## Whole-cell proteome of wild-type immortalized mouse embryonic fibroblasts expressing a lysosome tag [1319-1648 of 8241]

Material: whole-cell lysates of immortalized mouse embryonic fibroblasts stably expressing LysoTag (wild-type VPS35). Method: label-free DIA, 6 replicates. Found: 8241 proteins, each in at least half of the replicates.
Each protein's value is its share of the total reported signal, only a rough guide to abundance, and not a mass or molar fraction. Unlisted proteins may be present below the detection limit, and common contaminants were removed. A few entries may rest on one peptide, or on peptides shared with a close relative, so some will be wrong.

rank,symbol,accession,description,abundance (ppm)
1319,Ctsl,P06797,Procathepsin L,110
1320,Mms19,Q9D071,MMS19 nucleotide excision repair protein homolog,110
1321,Pitrm1,Q8K411,"Presequence protease, mitochondrial",110
1322,Snrpf,P62307,Small nuclear ribonucleoprotein F,110
1323,Actl6a,Q9Z2N8,Actin-like protein 6A,110
1324,Zng1,Q8VEH6,Zinc-regulated GTPase metalloprotein activator 1,110
1325,Tgfb1i1,Q62219,Transforming growth factor beta-1-induced transcript 1 protein,110
1326,Uqcrb,Q9D855,Cytochrome b-c1 complex subunit 7,110
1327,Mrto4,Q9D0I8,mRNA turnover protein 4 homolog,110
1328,Scfd1,Q8BRF7,Sec1 family domain-containing protein 1,110
1329,Dpp7,Q9ET22,Dipeptidyl peptidase 2,110
1330,Kctd12,Q6WVG3,BTB/POZ domain-containing protein KCTD12,110
1331,Commd5,Q8R395,COMM domain-containing protein 5,110
1332,Cpne3,Q8BT60,Copine-3,110
1333,Tpd52l2,Q9CYZ2,Tumor protein D54,110
1334,FAM120A,Q6A0A9,Constitutive coactivator of PPAR-gamma-like protein 1,110
1335,Ubqln1/Ubqln4/Ubqln2,Q8R317,Ubiquilin-1,110
1336,Ranbp3,Q9CT10,Ran-binding protein 3,110
1337,Yap1,P46938,Transcriptional coactivator YAP1,110
1338,Uba2,Q9Z1F9,SUMO-activating enzyme subunit 2,110
1339,Tmem14c,Q9CQN6,Transmembrane protein 14C,110
1340,Vamp3/Vamp2,P63024,Vesicle-associated membrane protein 3,110
1341,Dnpep,Q9Z2W0,Aspartyl aminopeptidase,110
1342,Nploc4,P60670,Nuclear protein localization protein 4 homolog,110
1343,Ythdf1/Ythdf3/Ythdf2,P59326,YTH domain-containing family protein 1,110
1344,Appl2,Q8K3G9,DCC-interacting protein 13-beta,110
1345,Mmgt1,Q8K273,ER membrane protein complex subunit 5,110
1346,Cops8,Q8VBV7,COP9 signalosome complex subunit 8,110
1347,Gtpbp4,Q99ME9,GTP-binding protein 4,110
1348,Atp6v1e1,P50518,V-type proton ATPase subunit E 1,110
1349,Nup98,Q6PFD9,Nuclear pore complex protein Nup98-Nup96,110
1350,Naga,Q9QWR8,Alpha-N-acetylgalactosaminidase,110
1351,Ogt,Q8CGY8,UDP-N-acetylglucosamine--peptide N-acetylglucosaminyltransferase 110 kDa subunit,110
1352,Chtop,Q9CY57,Chromatin target of PRMT1 protein,110
1353,Snap23,O09044,Synaptosomal-associated protein 23,110
1354,Snap91/Picalm,Q61548,Clathrin coat assembly protein AP180,110
1355,Tm9sf4,Q8BH24,Transmembrane 9 superfamily member 4,110
1356,Colec12,Q8K4Q8,Collectin-12,110
1357,Mtrex,Q9CZU3,Exosome RNA helicase MTR4,110
1358,Snx2,Q9CWK8,Sorting nexin-2,110
1359,Tmem214,Q8BM55,Transmembrane protein 214,110
1360,Bin1,O08539,Myc box-dependent-interacting protein 1,110
1361,Drg2,Q9QXB9,Developmentally-regulated GTP-binding protein 2,110
1362,Mndal/Ifi204,D0QMC3,Myeloid cell nuclear differentiation antigen-like protein,110
1363,Ube3a,O08759,Ubiquitin-protein ligase E3A,110
1364,Plbd2,Q3TCN2,Putative phospholipase B-like 2,110
1365,Uqcr10,Q8R1I1,Cytochrome b-c1 complex subunit 9,110
1366,Acaca,Q5SWU9,Acetyl-CoA carboxylase 1,110
1367,Rdh11,Q9QYF1,Retinol dehydrogenase 11,110
1368,Ipo4,Q8VI75,Importin-4,110
1369,Cisd1,Q91WS0,CDGSH iron-sulfur domain-containing protein 1,110
1370,Metap2,O08663,Methionine aminopeptidase 2,110
1371,Ndufb9,Q9CQJ8,NADH dehydrogenase [ubiquinone] 1 beta subcomplex subunit 9,110
1372,Gulp1,Q8K2A1,PTB domain-containing engulfment adapter protein 1,110
1373,Ak3,Q9WTP7,"GTP:AMP phosphotransferase AK3, mitochondrial",100
1374,Purb,O35295,Transcriptional regulator protein Pur-beta,100
1375,Prpf40a,Q9R1C7,Pre-mRNA-processing factor 40 homolog A,100
1376,Mcu,Q3UMR5,"Calcium uniporter protein, mitochondrial",100
1377,Picalm,Q7M6Y3,Phosphatidylinositol-binding clathrin assembly protein,100
1378,Oas1a,P11928,2'-5'-oligoadenylate synthase 1A,100
1379,Umps,P13439,Uridine 5'-monophosphate synthase,100
1380,Ubtf,P25976,Nucleolar transcription factor 1,100
1381,Stoml2,Q99JB2,"Stomatin-like protein 2, mitochondrial",100
1382,Npepps,Q11011,Puromycin-sensitive aminopeptidase,100
1383,Ppp1cc,P63087,Serine/threonine-protein phosphatase PP1-gamma catalytic subunit,100
1384,Qdpr,Q8BVI4,Dihydropteridine reductase,100
1385,Kpna6/Kpna1,O35345,Importin subunit alpha-7,100
1386,Nap1l4,Q78ZA7,Nucleosome assembly protein 1-like 4,100
1387,Gcsh,Q91WK5,"Glycine cleavage system H protein, mitochondrial",100
1388,Clpp,O88696,"ATP-dependent Clp protease proteolytic subunit, mitochondrial",100
1389,Rab23,P35288,Ras-related protein Rab-23,100
1390,Gja1,P23242,Gap junction alpha-1 protein,100
1391,Fdps,Q920E5,Farnesyl pyrophosphate synthase,100
1392,Plxnb2,B2RXS4,Plexin-B2,100
1393,Ubap2l,Q80X50,Ubiquitin-associated protein 2-like,100
1394,Cast,P51125,Calpastatin,100
1395,Ripk3,Q9QZL0,Receptor-interacting serine/threonine-protein kinase 3,100
1396,Nop10,Q9CQS2,H/ACA ribonucleoprotein complex subunit 3,100
1397,Lgmn,O89017,Legumain,100
1398,Ndufb11,O09111,"NADH dehydrogenase [ubiquinone] 1 beta subcomplex subunit 11, mitochondrial",100
1399,Pitpna/Pitpnb,P53810,Phosphatidylinositol transfer protein alpha isoform,100
1400,Anxa11,P97384,Annexin A11,100
1401,Mki67,E9PVX6,Proliferation marker protein Ki-67,100
1402,Snx6,Q6P8X1,Sorting nexin-6,100
1403,Dctn1,O08788,Dynactin subunit 1,100
1404,Glo1,Q9CPU0,Lactoylglutathione lyase,100
1405,Cep112,Q5PR68,Centrosomal protein of 112 kDa,100
1406,Stmn1,P54227,Stathmin,100
1407,Aga,Q64191,N(4)-(beta-N-acetylglucosaminyl)-L-asparaginase,100
1408,Glrx,Q9QUH0,Glutaredoxin-1,100
1409,Cox5a,P12787,"Cytochrome c oxidase subunit 5A, mitochondrial",100
1410,Usp39,Q3TIX9,Ubiquitin carboxyl-terminal hydrolase 39,100
1411,Pgam5,Q8BX10,"Serine/threonine-protein phosphatase PGAM5, mitochondrial",100
1412,Sptb/Sptbn1,P15508,"Spectrin beta chain, erythrocytic",100
1413,Tubb4a,Q9D6F9,Tubulin beta-4A chain,100
1414,P3h4,Q8K2B0,Endoplasmic reticulum protein SC65,100
1415,Src/Fyn/Yes1,P05480,Proto-oncogene tyrosine-protein kinase Src,100
1416,Stat3,P42227,Signal transducer and activator of transcription 3,100
1417,Ndufs4,Q9CXZ1,"NADH dehydrogenase [ubiquinone] iron-sulfur protein 4, mitochondrial",100
1418,Ndufs7,Q9DC70,"NADH dehydrogenase [ubiquinone] iron-sulfur protein 7, mitochondrial",100
1419,Lamb1,P02469,Laminin subunit beta-1,100
1420,Rheb,Q921J2,GTP-binding protein Rheb,100
1421,Ehd4,Q9EQP2,EH domain-containing protein 4,100
1422,Srsf10,Q9R0U0,Serine/arginine-rich splicing factor 10,100
1423,Stx7,O70439,Syntaxin-7,100
1424,Esyt1,Q3U7R1,Extended synaptotagmin-1,100
1425,Nipsnap2,O55126,Protein NipSnap homolog 2,100
1426,Srp14,P16254,Signal recognition particle 14 kDa protein,100
1427,Bak1,O08734,Bcl-2 homologous antagonist/killer,100
1428,Clic4,Q9QYB1,Chloride intracellular channel protein 4,100
1429,Sdc1,P18828,Syndecan-1,100
1430,Ipo9,Q91YE6,Importin-9,100
1431,Atp6v1g1,Q9CR51,V-type proton ATPase subunit G 1,100
1432,Msrb3,Q8BU85,"Methionine-R-sulfoxide reductase B3, mitochondrial",99
1433,Smyd5,Q3TYX3,Protein-lysine N-trimethyltransferase SMYD5,99
1434,Mtor,Q9JLN9,Serine/threonine-protein kinase mTOR,99
1435,Ndufa5,Q9CPP6,NADH dehydrogenase [ubiquinone] 1 alpha subcomplex subunit 5,99
1436,Dnaja1,P63037,DnaJ homolog subfamily A member 1,99
1437,Srp54,P14576,Signal recognition particle subunit SRP54,99
1438,Bag3,Q9JLV1,BAG family molecular chaperone regulator 3,99
1439,Pgm1,Q9D0F9,Phosphoglucomutase-1,99
1440,Tmem167a,Q9CR64,Protein kish-A,99
1441,Ufm1,P61961,Ubiquitin-fold modifier 1,98
1442,Ppp2r2a/Ppp2r2c,Q6P1F6,Serine/threonine-protein phosphatase 2A 55 kDa regulatory subunit B alpha isoform,98
1443,Coro1a/Coro1c,O89053,Coronin-1A,98
1444,Ktn1,Q61595,Kinectin,98
1445,Psap,Q61207,Prosaposin,98
1446,Dync1li1,Q8R1Q8,Cytoplasmic dynein 1 light intermediate chain 1,98
1447,Copz2,Q9JHH9,Coatomer subunit zeta-2,98
1448,Mogs,Q80UM7,Mannosyl-oligosaccharide glucosidase,98
1449,Nfib,P97863,Nuclear factor 1 B-type,98
1450,Ak1,Q9R0Y5,Adenylate kinase isoenzyme 1,98
1451,Pdcd11,Q6NS46,Protein RRP5 homolog,98
1452,Rab5a,Q9CQD1,Ras-related protein Rab-5A,97
1453,Pawr,Q925B0,PRKC apoptosis WT1 regulator protein,97
1454,Rrs1,Q9CYH6,Ribosome biogenesis regulatory protein homolog,97
1455,Prrc2a,Q7TSC1,Protein PRRC2A,97
1456,Aldh1l2,Q8K009,Mitochondrial 10-formyltetrahydrofolate dehydrogenase,97
1457,Emc1,Q8C7X2,ER membrane protein complex subunit 1,97
1458,Stub1,Q9WUD1,E3 ubiquitin-protein ligase CHIP,97
1459,Kgd4,Q9CQX8,Alpha-ketoglutarate dehydrogenase component 4,97
1460,Tbcc,Q8VCN9,Tubulin-specific chaperone C,97
1461,Igf2r,Q07113,Cation-independent mannose-6-phosphate receptor,97
1462,Plscr3,Q9JIZ9,Phospholipid scramblase 3,97
1463,Col6a2,Q02788,Collagen alpha-2(VI) chain,97
1464,Sdf2l1,Q9ESP1,Stromal cell-derived factor 2-like protein 1,97
1465,Dag1,Q62165,Dystroglycan 1,97
1466,Sulf1,Q8K007,Extracellular sulfatase Sulf-1,97
1467,Dbn1,Q9QXS6,Drebrin,97
1468,Pnn,O35691,Pinin,97
1469,H6pd,Q8CFX1,GDH/6PGL endoplasmic bifunctional protein,97
1470,Cers2,Q924Z4,Ceramide synthase 2,97
1471,Smu1,Q3UKJ7,WD40 repeat-containing protein SMU1,97
1472,Letm1,Q9Z2I0,Mitochondrial proton/calcium exchanger protein,97
1473,Plxdc2,Q9DC11,Plexin domain-containing protein 2,96
1474,Lmf2,Q8C3X8,Lipase maturation factor 2,96
1475,Impa1,O55023,Inositol monophosphatase 1,96
1476,Sec62,Q8BU14,Translocation protein SEC62,96
1477,Timm17b,Q9Z0V7,Mitochondrial import inner membrane translocase subunit Tim17-B,96
1478,Pakap,O54931,PALM2-AKAP2 fusion protein,96
1479,Lamb2,Q61292,Laminin subunit beta-2,96
1480,Vbp1,P61759,Prefoldin subunit 3,96
1481,Sub1,P11031,Activated RNA polymerase II transcriptional coactivator p15,96
1482,Fam98a/Fam98b,Q3TJZ6,Protein FAM98A,95
1483,Gsr,P47791,"Glutathione reductase, mitochondrial",95
1484,Gpd2,Q64521,"Glycerol-3-phosphate dehydrogenase, mitochondrial",95
1485,Ecm1,Q61508,Extracellular matrix protein 1,95
1486,Pdcl3,Q8BVF2,Phosducin-like protein 3,95
1487,Acsl3/Acsl4,Q9CZW4,Fatty acid CoA ligase Acsl3,95
1488,Brix1,Q9DCA5,Ribosome biogenesis protein BRX1 homolog,95
1489,Pfdn2,O70591,Prefoldin subunit 2,95
1490,Ddx18,Q8K363,ATP-dependent RNA helicase DDX18,95
1491,Pgls,Q9CQ60,6-phosphogluconolactonase,95
1492,Pafah1b3,Q61205,Platelet-activating factor acetylhydrolase IB subunit alpha1,95
1493,Ncbp1,Q3UYV9,Nuclear cap-binding protein subunit 1,95
1494,Adsl,P54822,Adenylosuccinate lyase,95
1495,Got1,P05201,"Aspartate aminotransferase, cytoplasmic",95
1496,Tmem109,Q3UBX0,Voltage-gated monoatomic cation channel TMEM109,95
1497,Atp6v0d1,P51863,V-type proton ATPase subunit d 1,95
1498,Ndufb3,Q9CQZ6,NADH dehydrogenase [ubiquinone] 1 beta subcomplex subunit 3,94
1499,Tubb2b,Q9CWF2,Tubulin beta-2B chain,94
1500,Tomm20,Q9DCC8,Mitochondrial import receptor subunit TOM20 homolog,94
1501,Acads,Q07417,"Short-chain specific acyl-CoA dehydrogenase, mitochondrial",94
1502,Emc2,Q9CRD2,ER membrane protein complex subunit 2,94
1503,Smc3,Q9CW03,Structural maintenance of chromosomes protein 3,94
1504,Snrnp40,Q6PE01,U5 small nuclear ribonucleoprotein 40 kDa protein,94
1505,Gprc5a,Q8BHL4,Retinoic acid-induced protein 3,94
1506,Rras2,P62071,Ras-related protein R-Ras2,93
1507,Pds5b,Q4VA53,Sister chromatid cohesion protein PDS5 homolog B,93
1508,Rbms1,Q91W59,"RNA-binding motif, single-stranded-interacting protein 1",93
1509,Supt4h1a/Supt4h1b,P63271,Transcription elongation factor SPT4-A,93
1510,Gvin1,Q80SU7,Interferon-induced very large GTPase 1,93
1511,Vamp8,O70404,Vesicle-associated membrane protein 8,93
1512,Ptpn23,Q6PB44,Tyrosine-protein phosphatase non-receptor type 23,93
1513,Ndufb6,Q3UIU2,NADH dehydrogenase [ubiquinone] 1 beta subcomplex subunit 6,93
1514,Flii,Q9JJ28,Protein flightless-1 homolog,92
1515,Dnajb4,Q9D832,DnaJ homolog subfamily B member 4,92
1516,Irf2bp2,E9Q1P8,Interferon regulatory factor 2-binding protein 2,92
1517,Nutf2,P61971,Nuclear transport factor 2,92
1518,Ndrg3,Q9QYF9,Protein NDRG3,92
1519,Psmb8,P28063,Proteasome subunit beta type-8,92
1520,Snx12,O70493,Sorting nexin-12,92
1521,Znf207,Q9JMD0,BUB3-interacting and GLEBS motif-containing protein ZNF207,92
1522,Lrrc47,Q505F5,Leucine-rich repeat-containing protein 47,91
1523,Gatad2b,Q8VHR5,Transcriptional repressor p66-beta,91
1524,Sbds,P70122,Ribosome maturation protein SBDS,91
1525,Ppp1r18,Q8BQ30,Phostensin,91
1526,Vrk1,Q80X41,Serine/threonine-protein kinase VRK1,91
1527,Sun2,Q8BJS4,SUN domain-containing protein 2,91
1528,Gfpt1,P47856,Glutamine--fructose-6-phosphate aminotransferase [isomerizing] 1,91
1529,Iars2,Q8BIJ6,"Isoleucine--tRNA ligase, mitochondrial",91
1530,Mob1b,Q8BPB0,MOB kinase activator 1B,91
1531,Dnajc10,Q9DC23,DnaJ homolog subfamily C member 10,91
1532,Pak1/Pak3/Pak2,O88643,Serine/threonine-protein kinase PAK 1,91
1533,Acad9,Q8JZN5,"Complex I assembly factor ACAD9, mitochondrial",91
1534,Ndufa12,Q7TMF3,NADH dehydrogenase [ubiquinone] 1 alpha subcomplex subunit 12,91
1535,Csnk1a1,Q8BK63,Casein kinase I isoform alpha,91
1536,Nop16,Q9CPT5,Nucleolar protein 16,91
1537,Prpf4,Q9DAW6,U4/U6 small nuclear ribonucleoprotein Prp4,91
1538,Ubap2,Q91VX2,Ubiquitin-associated protein 2,90
1539,Alg5,Q9DB25,Dolichyl-phosphate beta-glucosyltransferase,90
1540,Ube2z,Q3UE37,Ubiquitin-conjugating enzyme E2 Z,90
1541,Lamc1,P02468,Laminin subunit gamma-1,90
1542,Snrpb2,Q9CQI7,U2 small nuclear ribonucleoprotein B'',90
1543,Ptbp3,Q8BHD7,Polypyrimidine tract-binding protein 3,90
1544,Zfr,O88532,Zinc finger RNA-binding protein,90
1545,Sumf2,Q8BPG6,Inactive C-alpha-formylglycine-generating enzyme 2,90
1546,Pura,P42669,Transcriptional activator protein Pur-alpha,90
1547,Usp25,P57080,Ubiquitin carboxyl-terminal hydrolase 25,90
1548,Arsb,P50429,Arylsulfatase B,90
1549,Tm9sf2,P58021,Transmembrane 9 superfamily member 2,90
1550,Gtf2i,Q9ESZ8,General transcription factor II-I,89
1551,Aldh7a1,Q9DBF1,Alpha-aminoadipic semialdehyde dehydrogenase,89
1552,Atp2b1,G5E829,Plasma membrane calcium-transporting ATPase 1,89
1553,Wdr5,P61965,WD repeat-containing protein 5,89
1554,Fads2,Q9Z0R9,Acyl-CoA 6-desaturase,89
1555,Cers5,Q9D6K9,Ceramide synthase 5,89
1556,Pcyt1a,P49586,Choline-phosphate cytidylyltransferase A,89
1557,Hnrnpll,Q921F4,Heterogeneous nuclear ribonucleoprotein L-like,89
1558,Cops2,P61202,COP9 signalosome complex subunit 2,89
1559,Ddah2,Q99LD8,Putative hydrolase DDAH2,89
1560,Ecpas,Q6PDI5,Proteasome adapter and scaffold protein ECM29,88
1561,Sh3bgrl,Q9JJU8,Adapter Sh3bgrl,88
1562,Plgrkt,Q9D3P8,Plasminogen receptor (KT),88
1563,Sh3glb1,Q9JK48,Endophilin-B1,88
1564,Apool,Q78IK4,MICOS complex subunit Mic27,88
1565,Znf326,O88291,DBIRD complex subunit ZNF326,88
1566,Ckap5,A2AGT5,Cytoskeleton-associated protein 5,88
1567,Cfdp1,O88271,Craniofacial development protein 1,88
1568,Myo7a,P97479,Unconventional myosin-VIIa,88
1569,Sf3b4,Q8QZY9,Splicing factor 3B subunit 4,88
1570,Hmgcs1,Q8JZK9,"Hydroxymethylglutaryl-CoA synthase, cytoplasmic",88
1571,P3h3,Q8CG70,Prolyl 3-hydroxylase 3,88
1572,Mthfd2,P18155,"Bifunctional methylenetetrahydrofolate dehydrogenase/cyclohydrolase, mitochondrial",88
1573,Fbxw8,Q8BIA4,F-box/WD repeat-containing protein 8,88
1574,Ctps2,P70303,CTP synthase 2,88
1575,Smc2,Q8CG48,Structural maintenance of chromosomes protein 2,88
1576,Fabp5,Q05816,Fatty acid-binding protein 5,88
1577,Inf2,Q0GNC1,Inverted formin-2,87
1578,Psme3,P61290,Proteasome activator complex subunit 3,87
1579,Bag6,Q9Z1R2,Large proline-rich protein BAG6,87
1580,Polr2b,Q8CFI7,DNA-directed RNA polymerase II subunit RPB2,87
1581,Fkbp7,O54998,Peptidyl-prolyl cis-trans isomerase FKBP7,87
1582,Fv4,P11370,Retrovirus-related Env polyprotein from Fv-4 locus,87
1583,Ethe1,Q9DCM0,"Persulfide dioxygenase ETHE1, mitochondrial",87
1584,Ddx42,Q810A7,ATP-dependent RNA helicase DDX42,87
1585,Tcerg1,Q8CGF7,Transcription elongation regulator 1,87
1586,Nucks1,Q80XU3,Nuclear ubiquitous casein and cyclin-dependent kinase substrate 1,87
1587,Epdr1,Q99M71,Mammalian ependymin-related protein 1,87
1588,Gmds,Q8K0C9,"GDP-mannose 4,6 dehydratase",87
1589,Cnpy3,Q9DAU1,Protein canopy homolog 3,87
1590,Ppie,Q9QZH3,Peptidyl-prolyl cis-trans isomerase E,87
1591,Mfsd10,Q9D2V8,Major facilitator superfamily domain-containing protein 10,87
1592,Eloc,P83940,Elongin-C,86
1593,Metap1,Q8BP48,Methionine aminopeptidase 1,86
1594,Prkar1a,Q9DBC7,cAMP-dependent protein kinase type I-alpha regulatory subunit,86
1595,Nt5c,Q9JM14,"5'(3')-deoxyribonucleotidase, cytosolic type",86
1596,Anln,Q8K298,Anillin,86
1597,Aip,O08915,AH receptor-interacting protein,86
1598,Gspt2/Gspt1,Q149F3,Eukaryotic peptide chain release factor GTP-binding subunit ERF3B,86
1599,Dnm3,Q8BZ98,Dynamin-3,86
1600,Atad1,Q9D5T0,Outer mitochondrial transmembrane helix translocase,86
1601,Farsa,Q8C0C7,Phenylalanine--tRNA ligase alpha subunit,86
1602,Snta1/Sntb2,Q61234,Alpha-1-syntrophin,86
1603,Rfc3,Q8R323,Replication factor C subunit 3,86
1604,Tmem165,P52875,Putative divalent cation/proton antiporter TMEM165,86
1605,Stt3b,Q3TDQ1,Dolichyl-diphosphooligosaccharide--protein glycosyltransferase subunit STT3B,85
1606,Cops7a,Q9CZ04,COP9 signalosome complex subunit 7a,85
1607,Actr1b,Q8R5C5,Beta-centractin,85
1608,Lama5,Q61001,Laminin subunit alpha-5,85
1609,Tubg1,P83887,Tubulin gamma-1 chain,85
1610,Gpc4,P51655,Glypican-4,85
1611,Map2k1/Map2k2,P31938,Dual specificity mitogen-activated protein kinase kinase 1,85
1612,Arpin,Q9D0A3,Arpin,85
1613,Srrm1,Q52KI8,Serine/arginine repetitive matrix protein 1,85
1614,Gclm,O09172,Glutamate--cysteine ligase regulatory subunit,85
1615,Lig1,P37913,DNA ligase 1,85
1616,Dnajc8,Q6NZB0,DnaJ homolog subfamily C member 8,85
1617,Trio,Q0KL02,Triple functional domain protein,85
1618,Lyar,Q08288,Cell growth-regulating nucleolar protein,84
1619,Nsun2,Q1HFZ0,RNA cytosine C(5)-methyltransferase NSUN2,84
1620,Rrp9,Q91WM3,U3 small nucleolar RNA-interacting protein 2,84
1621,Rnf40,Q3U319,E3 ubiquitin-protein ligase BRE1B,84
1622,Hmgn5,Q9JL35,High mobility group nucleosome-binding domain-containing protein 5,84
1623,Ralb,Q9JIW9,Ras-related protein Ral-B,84
1624,Glod4,Q9CPV4,Glyoxalase domain-containing protein 4,84
1625,Emc3,Q99KI3,ER membrane protein complex subunit 3,84
1626,Ube2k,P61087,Ubiquitin-conjugating enzyme E2 K,84
1627,Mpp1,P70290,55 kDa erythrocyte membrane protein,84
1628,Cherp,Q8CGZ0,Calcium homeostasis endoplasmic reticulum protein,84
1629,Aebp1,Q640N1,Adipocyte enhancer-binding protein 1,84
1630,Crk,Q64010,Adapter molecule crk,83
1631,Ptpn11,P35235,Tyrosine-protein phosphatase non-receptor type 11,83
1632,Polr1h,Q791N7,DNA-directed RNA polymerase I subunit RPA12,83
1633,Lmod1,Q8BVA4,Leiomodin-1,83
1634,Map7d1,A2AJI0,MAP7 domain-containing protein 1,83
1635,Rfc5,Q9D0F6,Replication factor C subunit 5,83
1636,Glb1,P23780,Beta-galactosidase,83
1637,Dmd,P11531,Dystrophin,83
1638,Dhrs13,Q5SS80,Dehydrogenase/reductase SDR family member 13,83
1639,Supt5h,O55201,Transcription elongation factor SPT5,83
1640,Cars1,Q9ER72,"Cysteine--tRNA ligase, cytoplasmic",83
1641,Igf2bp3,Q9CPN8,Insulin-like growth factor 2 mRNA-binding protein 3,83
1642,Ddah1,Q9CWS0,"N(G),N(G)-dimethylarginine dimethylaminohydrolase 1",83
1643,Emc4,Q9CZX9,ER membrane protein complex subunit 4,83
1644,Atp6ap2,Q9CYN9,Renin receptor,83
1645,Prpf31,Q8CCF0,U4/U6 small nuclear ribonucleoprotein Prp31,82
1646,Abcg2,Q7TMS5,Broad substrate specificity ATP-binding cassette transporter ABCG2,82
1647,Polr2a,P08775,DNA-directed RNA polymerase II subunit RPB1,82
1648,Clptm1,Q8VBZ3,Putative lipid scramblase CLPTM1,82